== Succinate--CoA ligase (Suclg1) in Mesocricetus auratus [A0A1U7R2T6] ==

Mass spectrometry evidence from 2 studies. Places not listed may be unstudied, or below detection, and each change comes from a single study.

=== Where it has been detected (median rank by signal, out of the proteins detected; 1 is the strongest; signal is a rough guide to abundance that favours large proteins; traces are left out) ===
inferior colliculus	no. 240 of 5000 (1 study)
BHK-21 cells	no. 570 of 7000 (1 study)

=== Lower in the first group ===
hamster BHK-21 fibroblast cells; 4 °C cold exposure vs 37 °C: 1.6x (n=4)